Title: Mus musculus Tecpr1, Tectonin beta-propeller repeat-containing protein 1 [Q80VP0]

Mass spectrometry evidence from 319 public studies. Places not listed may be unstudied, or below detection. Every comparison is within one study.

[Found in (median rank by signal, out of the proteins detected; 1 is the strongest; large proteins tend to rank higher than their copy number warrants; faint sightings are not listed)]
* B16 cells | rank 300 of 5600 (1 study)
* cytotoxic T cells | rank 500 of 6800 (3 studies, 250 to 2600)
* cancer-associated fibroblasts | rank 520 of 5500 (1 study)
* naive CD4+ T cells | rank 770 of 3800 (3 studies, 440 to 1700)
* γδT17 cells | rank 1000 of 6100 (1 study)
* glomeruli | rank 1300 of 9700 (1 study)
* forebrain | rank 1300 of 7600 (1 study)
* N9 microglia | rank 1200 of 6300 (1 study)
* thalamus | rank 1500 of 8800 (1 study)
* B16-F10 cells | rank 1400 of 7400 (1 study)
* liver endothelial cells | rank 1200 of 4100 (1 study)
* medial prefrontal cortex | rank 890 of 2400 (1 study)
* activated CD4+ T cells | rank 1300 of 4600 (2 studies, 1100 to 1500)
* glomerular endothelial cells | rank 1300 of 4000 (1 study)
* subcutaneous adipose tissue | rank 1900 of 8700 (1 study)
* prefrontal cortex | rank 1500 of 5600 (4 studies, 740 to 1700)
* primary neurons | rank 2000 of 9200 (1 study)
* corpus callosum | rank 1500 of 5100 (2 studies, 1200 to 1800)
* naive CD8+ T cells | rank 1400 of 4700 (2 studies, 1300 to 1500)
* kidney glomerulus | rank 2000 of 8800 (1 study)
* cerebral cortex | rank 1500 of 5000 (11 studies, middle half 1000 to 1900)
* neural retina | rank 1800 of 6200 (2 studies, 1700 to 1800)
* IMG microglial cells | rank 2000 of 7700 (2 studies)
* brain | rank 1600 of 5100 (41 studies, middle half 1300 to 2000)
* visceral adipose tissue | rank 2100 of 8700 (1 study)
* hippocampus | rank 1500 of 4300 (40 studies, middle half 1200 to 1900)
* cerebellum | rank 1700 of 5500 (9 studies, middle half 1500 to 2000)
* nucleus accumbens | rank 1700 of 5400 (1 study)
* liver sinusoidal endothelial cells | rank 1900 of 6500 (1 study)
* adipose tissue | rank 1900 of 6500 (1 study)
* retina | rank 1600 of 4500 (9 studies, middle half 1300 to 2300)
* hypothalamus | rank 1900 of 6200 (6 studies, 1500 to 2700)
* frontal cortex | rank 1800 of 5400 (2 studies, 1500 to 2100)
* striatum | rank 1900 of 5700 (7 studies, 1200 to 2500)
* natural killer cells | rank 1700 of 4600 (2 studies, 1600 to 1900)
* lung tumor | rank 1900 of 5000 (2 studies, 1100 to 2700)
* bone marrow-derived macrophages | rank 2100 of 6100 (9 studies, middle half 1800 to 2700)
* Purkinje cells | rank 1400 of 2600 (1 study)
* CD4+ T cells | rank 2200 of 6600 (8 studies, middle half 1700 to 2900)
* podocytes | rank 2000 of 5500 (2 studies, 1700 to 2300)
* dentate gyrus | rank 1900 of 4700 (1 study)
* cortex | rank 1600 of 3400 (2 studies, 1500 to 1700)
* midbrain | rank 2000 of 5100 (1 study)
* mesangial cells | rank 1700 of 3500 (1 study)
* lung adenocarcinoma cells | rank 2200 of 5500 (1 study)
* T cells | rank 2300 of 6100 (3 studies, 1900 to 3400)
* CD8+ T cells | rank 2400 of 6700 (7 studies, 660 to 3900)
* hippocampal graft (Homo sapiens with Mus musculus) | rank 2600 of 7600 (1 study)
* gonadal adipose tissue | rank 2400 of 6400 (1 study)
* ML-1 cells | rank 2600 of 7000 (1 study)
* gonadal white adipocytes | rank 2700 of 7600 (1 study)
* brain endothelial cells | rank 2000 of 4300 (5 studies, 1400 to 2400)
* Hoxb8-derived macrophages | rank 2300 of 5100 (2 studies, 1600 to 2900)
* brown adipose tissue | rank 2200 of 4700 (7 studies, 660 to 3900)
* BV-2 cells | rank 1600 of 2500 (3 studies, 1100 to 1700)
* spleen T cells | rank 1900 of 3300 (1 study)
* lung | rank 2600 of 6300 (15 studies, middle half 2200 to 3000)
* cortical neurons (Mus musculus with West Nile virus) | rank 2300 of 4800 (1 study)
* hippocampal CA pyramidal cell layer | rank 2000 of 3800 (1 study)
* bEnd.3 cells | rank 2500 of 5600 (1 study)
* olfactory bulb | rank 2000 of 3600 (3 studies, 1600 to 2500)
* mixed forebrain culture | rank 2000 of 3300 (1 study)
* glomerulus | rank 2400 of 5100 (4 studies, 2200 to 3100)
* thymus | rank 3000 of 7800 (3 studies, 1600 to 3600)
* macrophages | rank 2500 of 5500 (2 studies, 1300 to 3800)
* ventral tegmental area | rank 2000 of 3200 (1 study)
* testis | rank 2900 of 7200 (4 studies, 1700 to 4300)
* cortical astrocytes | rank 2800 of 6500 (1 study)
* mast cells | rank 2800 of 6600 (1 study)
* preosteoclasts | rank 2700 of 5600 (1 study)
* microglia | rank 2900 of 6000 (5 studies, 1600 to 3500)
* Hepa 1-6 cells | rank 3300 of 7800 (1 study)
* bone marrow | rank 3000 of 6200 (1 study)
* spinal cord | rank 2200 of 3500 (3 studies, 1900 to 3100)
* forebrain excitatory neurons | rank 2600 of 4700 (1 study)
* large intestine | rank 3300 of 7300 (1 study)
* cultured hippocampal neurons | rank 2600 of 4400 (1 study)
* T-cell blasts | rank 2500 of 4100 (1 study)
* dentate gyrus granule cell layer | rank 2500 of 3700 (1 study)
* spleen | rank 3400 of 7400 (6 studies, 1700 to 4500)
* immortalized bone marrow-derived macrophages | rank 2900 of 5400 (2 studies, 2600 to 3300)
* heart left ventricle | rank 2900 of 5100 (2 studies, 2700 to 3100)
* thoracic aorta | rank 3600 of 7900 (1 study)
* epididymal white adipose tissue | rank 3200 of 6200 (3 studies, 3100 to 3600)
* cortical neurons | rank 3100 of 5800 (6 studies, 2100 to 4000)
* induced regulatory T cells | rank 2500 of 3800 (1 study)
* lymph node T cells | rank 3500 of 7000 (1 study)
* hippocampal neurons | rank 3600 of 7300 (2 studies, 3500 to 3700)
* pancreatic islets | rank 3900 of 8400 (3 studies, 3700 to 6000)
* blood basophils | rank 2600 of 3700 (1 study)
* iKras PDAC cells | rank 3000 of 5100 (1 study)
* Th17 cells | rank 3400 of 6000 (1 study)
* cultured microglia | rank 3700 of 7000 (1 study)
* B cells | rank 3700 of 6800 (2 studies, 3400 to 4000)
* cardiomyocytes | rank 3400 of 5800 (2 studies, 3300 to 3600)
* dorsal root ganglion | rank 4000 of 7900 (3 studies, 1600 to 4900)
* astrocytes | rank 3800 of 6800 (2 studies, 3500 to 4100)
* colon epithelial cells | rank 4000 of 7700 (1 study)
* kidney | rank 4000 of 7400 (7 studies, 2000 to 5600)
* immortalized macrophages | rank 3300 of 4900 (1 study)
* spinal cord macrophages | rank 4300 of 8400 (1 study)
* lung fibroblasts | rank 4000 of 7100 (1 study)
* subcutaneous white adipose tissue | rank 3700 of 6100 (3 studies, 2500 to 4200)
* embryonic fibroblasts | rank 4300 of 7900 (2 studies, 3400 to 5200)
* Th2 cells | rank 4100 of 7200 (2 studies, 3300 to 4900)
* round spermatids | rank 4100 of 7000 (1 study)
* MH22a cells | rank 3900 of 6300 (1 study)
* heart | rank 3600 of 5400 (4 studies, 3000 to 4000)
* sciatic nerve | rank 4100 of 7000 (3 studies, 2400 to 4200)
* NSC-34 cells | rank 3900 of 6300 (1 study)
* stomach | rank 4400 of 7700 (3 studies, 3100 to 5300)
* C2C12 cells | rank 4300 of 7200 (1 study)
* distal colon | rank 4000 of 6000 (1 study)
* proximal colon | rank 4000 of 5900 (1 study)
* pancreas | rank 4400 of 7400 (2 studies, 3400 to 5500)
* colon | rank 4900 of 8800 (3 studies, 4600 to 5500)
* small cell lung cancer cells | rank 3900 of 5700 (1 study)
* embryo head | rank 4500 of 7400 (1 study)
* intestinal epithelial cells | rank 4500 of 7300 (1 study)
* ileum | rank 4200 of 6100 (1 study)
* pancreatic cancer cells | rank 4600 of 7100 (1 study)
* jejunum | rank 4800 of 7600 (2 studies, 3100 to 6500)
* hepatoma cells | rank 5400 of 8600 (1 study)
* fibroblasts | rank 5400 of 7900 (1 study)

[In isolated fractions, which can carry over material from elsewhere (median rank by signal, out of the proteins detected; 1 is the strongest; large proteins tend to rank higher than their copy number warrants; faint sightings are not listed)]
* brain, membranes | rank 660 of 4300 (2 studies)
* retina, membranes | rank 740 of 4200 (1 study)
* cerebral cortex, synaptoneurosomes | rank 1100 of 8600 (1 study)
* lung, extracellular vesicles | rank 810 of 3600 (1 study)
* hippocampus, cytosol | rank 1300 of 7800 (1 study)
* T-cell blasts, T-cell immunological synaptosomes | rank 860 of 3300 (1 study)
* brain, synaptic vesicles | rank 850 of 3100 (1 study)
* hippocampus, synaptosomes | rank 1200 of 6400 (2 studies, 990 to 1500)
* cerebral cortex, synaptosomes | rank 1300 of 6400 (2 studies, 1000 to 1500)
* brain, synaptoneurosomes | rank 1200 of 4300 (1 study)
* cerebral cortex, cytosol | rank 1700 of 8200 (1 study)
* striatum, synaptosomes | rank 2300 of 7800 (1 study)
* brain microvessels, microvascular fragments | rank 2600 of 9100 (1 study)

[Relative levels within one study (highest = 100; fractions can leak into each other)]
* brain 100, liver 36, kidney 30
* lung 100, thymus 74, spleen 64
* BV-2 cells 100, cultured microglia 21, microglia 7
* brain 100, liver 39, kidney 38
* brain 100, lung 59, gonadal adipose tissue 45, subcutaneous white adipose tissue 42, down to kidney 24
* dorsal spinal cord 100, sciatic nerve 52, dorsal root ganglion 43, paw skin 25

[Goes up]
* TLR9 ligand added vs none, in wild-type B cells stimulated with anti-IgM and anti-CD40 — splenic CD23+ B cells from mice, purified and stimulated in vitro — 1.9× (n=4)
* TLR9 ligand added vs none, in Rock1 knockout B cells stimulated with anti-IgM and anti-CD40 — splenic CD23+ B cells from mice, purified and stimulated in vitro — 1.8× (n=4)
* Compound 27 Elovl1 inhibitor (7 days) vs vehicle — membrane fraction of bone marrow cells from INR leukemic mice co-cultured with bone marrow endothelial cells — 1.7× (n=3)
* 4 weeks vs 1 week of age — brain of C57BL/6J mice — 1.8× (n=9)
* Ctu1 knockout vs control, both with 50 nM rapamycin — mouse EPP2 pancreatic cancer cells with doxycycline-induced Cas9 — 1.5× (n=5)
* Elp3 knockout vs control, both with 50 nM rapamycin — mouse EPP2 pancreatic cancer cells with doxycycline-induced Cas9 — 1.6× (n=5)
* 50 nM rapamycin (40 h) vs DMSO in Ctu1 knockout cells — mouse EPP2 pancreatic cancer cells with doxycycline-induced Cas9 — 1.9× (n=5)
* 50 nM rapamycin (40 h) vs DMSO in Elp3 knockout cells — mouse EPP2 pancreatic cancer cells with doxycycline-induced Cas9 — 1.9× (n=5)
* cardiac-specific Cox10 knockout vs wild type — heart of young mice — 2.1× (n=5)
* polypharmacy vs control, old females — left ventricle of old female C57BL/6JArc mice — 1.6× (n=5)
* polypharmacy vs control, old males — left ventricle of old male C57BL/6JArc mice — 1.7× (n=7)
* APP NL-G-F knock-in vs wild type, 6 months old — CD11b-positive microglia isolated from cerebrum of mice — 1.9× (n=3)
* beta-cell Vps41 knockout vs floxed control — pancreatic islets of female mice — 1.8× (n=3)
* 4 weeks vs 1 week of age — spleen of C57BL/6J mice — 1.8× (n=10)

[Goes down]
* LPS + IL-4 stimulation vs naive — primary B cells from mouse lymph nodes, activated in culture — 5.8× (n=3)
* activated vs naive — primary B cells from mouse lymph nodes — 6.5× (n=3)
* LPS and IL-4 (24 h) vs naive — CD19+ B cells sorted from lymph nodes of adult C57BL/6 mice — 3.7× (n=3)
* anti-CD40 (40 h) vs naive — B cells purified from lymph nodes of adult C57BL/6 mice — 2.3× (n=3)
* anti-CD40 + IL-4 (40 h) vs naive — B cells purified from lymph nodes of adult C57BL/6 mice — 14× (n=3)
* anti-IgM (40 h) vs naive — B cells purified from lymph nodes of adult C57BL/6 mice — 5.8× (n=3)
* anti-IgM + anti-CD40 (40 h) vs naive — B cells purified from lymph nodes of adult C57BL/6 mice — 7.9× (n=3); this study has 2 more such comparisons
* Spg11 knockout vs wild type, both after LPS priming and intracellular LPS — 20,000×g organelle pellet of bone marrow-derived macrophages from mice — 1.6× (n=4)
* CD3/CD28 activation for 24 h vs non-stimulated, empty vector — primary CD4+ T cells from mice transduced with an empty vector — 2.1× (n=4)
* CD3/CD28 activation for 48 h vs non-stimulated, empty vector — primary CD4+ T cells from mice transduced with an empty vector — 3.1× (n=4)
* CD3/CD28 stimulation for 48 h vs not stimulated, Foxk1 knockout — CD8+ T cells from wild-type mice — 2.8× (n=4)
* LPS (24 h) vs untreated, in Kdm5b knockout cells — immortalized adult-derived mouse microglial (IMG) cells — 1.6× (n=3)
* Pam3CSK4 (100 ng/mL, 6 h) vs untreated — immortalized bone-marrow-derived macrophages from mice — 1.9× (n=3)
* wild-type Citrobacter rodentium infection vs uninfected — intestinal epithelial cells isolated from the colon of mice — 1.3× (n=2)
* tirapazamine-resistant subline (kept in 5 µM tirapazamine) vs parental line — mouse MH22a hepatoma cells — 1.7× (n=3)
* 24 h activation with anti-CD3/CD28 vs resting, young mice — naive CD4+ T cells purified from spleens of mice — 2.5× (n=3)
* Mfn2 knockout vs control, at 8 weeks — YFP-high sorted Purkinje neurons of mice — 1.6× (n=3)
* homozygous Gpatch11 exon 4 deletion mutant vs wild type — retina of Gpatch11 wild-type and mutant mice, total lysate (input) — 1.5× (n=4)
* activated (CD11a-positive) vs control (CD11a-negative) CD4+ T cells, in wild-type mice — flow-sorted splenic CD4+ T cells from Plasmodium chabaudi-infected mice at day 6 of infection — 2.8× (n=3)
* activated (CD11a-positive) vs control (CD11a-negative) CD4+ T cells, in P2rx7 knockout mice — flow-sorted splenic CD4+ T cells from Plasmodium chabaudi-infected mice at day 6 of infection — 2× (n=3)
* Stat3 S727 mutant vs wild type — in vitro differentiated Th17 T cells from mouse — 2.1× (n=4)

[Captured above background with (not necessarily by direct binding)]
* astrocyte TurboID endfoot pull-down vs tdTomato control pull-down, both PBS-injected — streptavidin pull-downs of biotinylated proteins from isolated cortical blood vessels of adult mice with astrocyte-specific AAV expression — quantified only in TurboID PBS (n=3)
* astrocyte TurboID endfoot pull-down vs tdTomato control pull-down, both LPS-injected — streptavidin pull-downs of biotinylated proteins from isolated cortical blood vessels of adult mice with astrocyte-specific AAV expression — quantified only in TurboID LPS (n=3)
* LysoTag lysosome IP vs mock IP, wild-type VPS35 — anti-HA pull-downs from immortalized mouse embryonic fibroblasts — quantified only in WT lysosome IP (n=6)
* Anxa1-Cre APEX2 pull-down vs Cre-negative control, Lrrk2 G2019S vehicle — streptavidin pull-downs of APEX2-biotinylated proteins from the striatum of adult mice with Anxa1-Cre-targeted dopamine axons — 8.1× (n=3)

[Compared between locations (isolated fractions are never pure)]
* MoVes vs large EVs — extracellular vesicles from mouse 4T1 breast cancer cells — 2.9× lower (n=3)
* cTECs vs mTECs — Mus musculus — 1.3× higher (n=3)
* dorsal spinal cord vs dorsal root ganglia — Mus musculus — 2.4× higher (n=6)
* kidney vs brain — Mus musculus — 3.4× lower (n=2)
* kidney vs brain — Mus musculus — 2.7× lower (n=2)
* liver vs brain — Mus musculus — 2.8× lower (n=2)
* liver vs brain — Mus musculus — 2.6× lower (n=2)
* lung vs kidney — Mus musculus — quantified only in lung (n=3)
* lung vs liver, ZT7 — Mus musculus nuclear extract — 1.9× higher (n=3)
* mesangial cells vs endothelial cells — Mus musculus — 1.5× lower (n=5)
* podocytes vs endothelial cells — Mus musculus — 1.7× lower (n=5)
* TIS vs parental cell lysate — Mus musculus T-cell blasts — 12× higher (n=3)
* exosomes vs parental cell lysate — Mus musculus T-cell blasts — 2.4× higher (n=3)

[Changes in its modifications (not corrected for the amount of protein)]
* S384 phosphorylation (Q80VP0): TrkC D240A;D242A knock-in vs wild type — cortex of 4-6 week-old mice — 1.4× lower (n=4)
* S418 phosphorylation (Q80VP0): TNF vs untreated, both unstimulated — mouse 3T3-L1 adipocytes differentiated in culture — 2.9× lower (n=4)
* T486 phosphorylation (Q80VP0): TrkC D240A;D242A knock-in vs wild type — cortex of 4-6 week-old mice — 1.4× higher (n=4)
* T486 phosphorylation (Q80VP0): TrkC D240A;D242A knock-in vs wild type — hippocampus of 4-week-old mice — 1.7× higher (n=4)